Mus musculus Ttc23 – Tetratricopeptide repeat protein 23

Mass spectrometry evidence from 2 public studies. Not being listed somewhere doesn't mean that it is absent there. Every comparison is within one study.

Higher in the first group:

early diplotene vs late pachytene spermatocytes [sorted male germ cells from mouse testis]: 1.7x (n=3)

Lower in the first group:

round spermatids vs late diplotene spermatocytes [sorted male germ cells from mouse testis]: 2x (n=3)

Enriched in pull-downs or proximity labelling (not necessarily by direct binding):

cilia-targeted BioID2 vs BioID2 alone, both wild type [streptavidin pull-downs from biotin-labelled mouse IMCD3 cells]: quantified only in cilia-BioID2 WT (n=6, technical repeats)
cilia-targeted BioID2 vs BioID2 alone, in Dlg1 knockout cells [streptavidin pull-downs from mouse IMCD3 cells expressing BioID2 fusion constructs]: quantified only in cilia-BioID2 Dlg1 KO (n=6, technical repeats)